# Francisella tularensis FTN_1390 – Zn-dependent hydrolase

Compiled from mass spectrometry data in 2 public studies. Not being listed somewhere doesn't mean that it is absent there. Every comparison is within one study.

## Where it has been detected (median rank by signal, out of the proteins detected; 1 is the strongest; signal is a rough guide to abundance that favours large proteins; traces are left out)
cultured cells [rank 280 of 1300 (1 study)]

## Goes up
lpxD1 null mutant vs wild type, both at 21 °C, in membrane-enriched fraction of Francisella tularensis subsp. novicida U112 cultures: 1.9x (n=3)

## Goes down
lpxL null mutant vs wild type, both at 21 °C, in membrane-enriched fraction of Francisella tularensis subsp. novicida U112 cultures: 2.2x (n=3)